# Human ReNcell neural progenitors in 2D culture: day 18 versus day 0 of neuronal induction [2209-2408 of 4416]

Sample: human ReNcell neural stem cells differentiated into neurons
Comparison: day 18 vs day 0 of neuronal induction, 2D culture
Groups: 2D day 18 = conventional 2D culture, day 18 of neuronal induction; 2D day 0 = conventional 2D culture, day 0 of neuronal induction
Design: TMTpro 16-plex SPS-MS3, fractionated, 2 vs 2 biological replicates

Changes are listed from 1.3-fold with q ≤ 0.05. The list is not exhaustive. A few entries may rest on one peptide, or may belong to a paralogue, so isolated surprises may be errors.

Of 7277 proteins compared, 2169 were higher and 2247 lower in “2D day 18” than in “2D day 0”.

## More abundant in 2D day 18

| gene name | fold | same direction in |
| --- | --- | --- |
| FZD7 | 1.9× | 2/2 |
| PPP1R12B | 1.9× | 2/2 |
| ARHGAP35 | 1.9× | 2/2 |
| MGRN1 | 1.9× | 2/2 |
| KRAS | 1.9× | 2/2 |
| RAB22A | 1.9× | 2/2 |
| NPEPPS | 1.9× | 2/2 |
| TP53I3 | 1.9× | 2/2 |
| RAP2C | 1.9× | 2/2 |
| CARD8 | 1.9× | 2/2 |
| CSTB | 1.9× | 2/2 |
| WDR19 | 1.9× | 2/2 |
| KLC4 | 1.9× | 2/2 |
| FBXL2 | 1.9× | 2/2 |
| PEX11B | 1.9× | 2/2 |
| PTER | 1.9× | 2/2 |
| GALNT17 | 1.9× | 2/2 |
| CDK14 | 1.9× | 2/2 |
| MFF | 1.9× | 2/2 |
| HIBCH | 1.9× | 2/2 |
| TPM2 | 1.9× | 2/2 |
| CADM4 | 1.8× | 2/2 |
| ALG12 | 1.8× | 2/2 |
| PDE3A | 1.8× | 2/2 |
| BCR | 1.8× | 2/2 |
| INPP1 | 1.8× | 2/2 |
| GCSH | 1.8× | 2/2 |
| D2HGDH | 1.8× | 2/2 |
| VAT1 | 1.8× | 2/2 |
| KATNAL1 | 1.8× | 2/2 |
| WDR91 | 1.8× | 2/2 |
| BBS10 | 1.8× | 2/2 |
| GAN | 1.8× | 2/2 |
| CCDC22 | 1.8× | 2/2 |
| PIGA | 1.8× | 2/2 |
| CBR4 | 1.8× | 2/2 |
| NUDT12 | 1.8× | 2/2 |
| NF1 | 1.8× | 2/2 |
| AHCYL1 | 1.8× | 2/2 |
| SLC9B2 | 1.8× | 2/2 |
| PTPRZ1 | 1.8× | 2/2 |
| GLIPR1 | 1.8× | 2/2 |
| PITPNA | 1.8× | 2/2 |
| EXOC5 | 1.8× | 2/2 |
| IFT27 | 1.8× | 2/2 |
| POTEJ | 1.8× | 2/2 |
| EXOC4 | 1.8× | 2/2 |
| PSMB10 | 1.8× | 2/2 |
| TRIM4 | 1.8× | 2/2 |
| PTN | 1.8× | 2/2 |
| THTPA | 1.8× | 2/2 |
| GNL1 | 1.8× | 2/2 |
| AUH | 1.8× | 2/2 |
| SIDT2 | 1.8× | 2/2 |
| C11orf54 | 1.8× | 2/2 |
| CMAS | 1.8× | 2/2 |
| SQOR | 1.8× | 2/2 |
| VAPA | 1.8× | 2/2 |
| TMEM63B | 1.8× | 2/2 |
| SURF1 | 1.8× | 2/2 |
| STIM2 | 1.8× | 2/2 |
| PACS1 | 1.8× | 2/2 |
| UBTD1 | 1.8× | 2/2 |
| ERAP2 | 1.8× | 2/2 |
| EPS15 | 1.8× | 2/2 |
| SOS2 | 1.8× | 2/2 |
| SEPTIN9 | 1.8× | 2/2 |
| ANXA5 | 1.8× | 2/2 |
| PHLDA1 | 1.8× | 2/2 |
| RBM47 | 1.8× | 2/2 |
| NINJ1 | 1.8× | 2/2 |
| GGCT | 1.8× | 2/2 |
| ELAC1 | 1.8× | 2/2 |
| DGKQ | 1.8× | 2/2 |
| USP8 | 1.8× | 2/2 |
| CD47 | 1.8× | 2/2 |
| EXOC8 | 1.8× | 2/2 |
| IMPACT | 1.8× | 2/2 |
| PRKRA | 1.8× | 2/2 |
| NT5C2 | 1.8× | 2/2 |
| MAP3K5 | 1.8× | 2/2 |
| TMEM245 | 1.8× | 2/2 |
| TSC1 | 1.8× | 2/2 |
| GYS1 | 1.8× | 2/2 |
| TBCEL | 1.8× | 2/2 |
| SEPTIN6 | 1.8× | 2/2 |
| IFIH1 | 1.8× | 2/2 |
| TPST1 | 1.8× | 2/2 |
| TRIM16 | 1.8× | 2/2 |
| PAFAH2 | 1.8× | 2/2 |
| FBXL17 | 1.8× | 2/2 |
| SLC25A11 | 1.8× | 2/2 |
| PDXP | 1.8× | 2/2 |
| SRC | 1.8× | 2/2 |
| CCPG1 | 1.8× | 2/2 |
| PFKM | 1.8× | 2/2 |
| STXBP1 | 1.8× | 2/2 |
| GATD1 | 1.8× | 2/2 |
| RP2 | 1.8× | 2/2 |
| SARM1 | 1.8× | 2/2 |

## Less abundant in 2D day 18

| gene name | fold | same direction in |
| --- | --- | --- |
| HROB | 1.8× | 2/2 |
| NVL | 1.8× | 2/2 |
| TAF15 | 1.8× | 2/2 |
| EDF1 | 1.8× | 2/2 |
| ABCF2 | 1.8× | 2/2 |
| LPIN1 | 1.8× | 2/2 |
| POLR2A | 1.8× | 2/2 |
| PDAP1 | 1.8× | 2/2 |
| DDX27 | 1.8× | 2/2 |
| CSRP2 | 1.8× | 2/2 |
| MNAT1 | 1.8× | 2/2 |
| NCOA5 | 1.8× | 2/2 |
| IPO5 | 1.8× | 2/2 |
| PPFIBP1 | 1.8× | 2/2 |
| UBQLN1 | 1.8× | 2/2 |
| FBLN2 | 1.8× | 2/2 |
| ASF1A | 1.7× | 2/2 |
| ORC5 | 1.7× | 2/2 |
| ZNF8 | 1.7× | 2/2 |
| WLS | 1.7× | 2/2 |
| SRA1 | 1.7× | 2/2 |
| NELFA | 1.7× | 2/2 |
| PFDN1 | 1.7× | 2/2 |
| YEATS2 | 1.7× | 2/2 |
| EP400 | 1.7× | 2/2 |
| NUP98 | 1.7× | 2/2 |
| CAMK4 | 1.7× | 2/2 |
| THUMPD1 | 1.7× | 2/2 |
| SF3B3 | 1.7× | 2/2 |
| RSBN1 | 1.7× | 2/2 |
| SF3A2 | 1.7× | 2/2 |
| HDAC1 | 1.7× | 2/2 |
| DDX54 | 1.7× | 2/2 |
| PLA2G4A | 1.7× | 2/2 |
| FASN | 1.7× | 2/2 |
| WAC | 1.7× | 2/2 |
| NRDE2 | 1.7× | 2/2 |
| EPC2 | 1.7× | 2/2 |
| CDC5L | 1.7× | 2/2 |
| LYN | 1.7× | 2/2 |
| CDK9 | 1.7× | 2/2 |
| RPL31 | 1.7× | 2/2 |
| SFPQ | 1.7× | 2/2 |
| ZNF787 | 1.7× | 2/2 |
| NTMT1 | 1.7× | 2/2 |
| NELFE | 1.7× | 2/2 |
| AHSA1 | 1.7× | 2/2 |
| THOC6 | 1.7× | 2/2 |
| ECD | 1.7× | 2/2 |
| BAG2 | 1.7× | 2/2 |
| PRPF3 | 1.7× | 2/2 |
| PXDN | 1.7× | 2/2 |
| POLR1C | 1.7× | 2/2 |
| RPSA | 1.7× | 2/2 |
| RPL37A | 1.7× | 2/2 |
| ZNHIT6 | 1.7× | 2/2 |
| HAUS4 | 1.7× | 2/2 |
| RNF40 | 1.7× | 2/2 |
| ORC1 | 1.7× | 2/2 |
| SRRM1 | 1.7× | 2/2 |
| MED14 | 1.7× | 2/2 |
| BUD31 | 1.7× | 2/2 |
| SCD | 1.7× | 2/2 |
| U2AF2 | 1.7× | 2/2 |
| ARHGAP10 | 1.7× | 2/2 |
| POGK | 1.7× | 2/2 |
| KANSL2 | 1.7× | 2/2 |
| TOP1 | 1.7× | 2/2 |
| ENTREP3 | 1.7× | 2/2 |
| DTWD1 | 1.7× | 2/2 |
| ZNF768 | 1.7× | 2/2 |
| DUS3L | 1.7× | 2/2 |
| CRLF3 | 1.7× | 2/2 |
| HNRNPM | 1.7× | 2/2 |
| EIF3L | 1.7× | 2/2 |
| BNIP2 | 1.7× | 2/2 |
| CSTF1 | 1.7× | 2/2 |
| BRD1 | 1.7× | 2/2 |
| SRRM2 | 1.7× | 2/2 |
| CLK3 | 1.7× | 2/2 |
| RPS19 | 1.7× | 2/2 |
| DHX9 | 1.7× | 2/2 |
| ATF7IP | 1.7× | 2/2 |
| UBE2I | 1.7× | 2/2 |
| NUDCD1 | 1.7× | 2/2 |
| RBM5 | 1.7× | 2/2 |
| NHP2 | 1.7× | 2/2 |
| RPGRIP1L | 1.7× | 2/2 |
| PKN2 | 1.7× | 2/2 |
| NFYC | 1.7× | 2/2 |
| NLRP2 | 1.7× | 2/2 |
| EIF3CL | 1.7× | 2/2 |
| GTPBP10 | 1.7× | 2/2 |
| ACTR5 | 1.7× | 2/2 |
| ILKAP | 1.7× | 2/2 |
| NOCT | 1.7× | 2/2 |
| MAP3K20 | 1.7× | 2/2 |
| UXT | 1.7× | 2/2 |
| FUS | 1.7× | 2/2 |
| EDEM3 | 1.7× | 2/2 |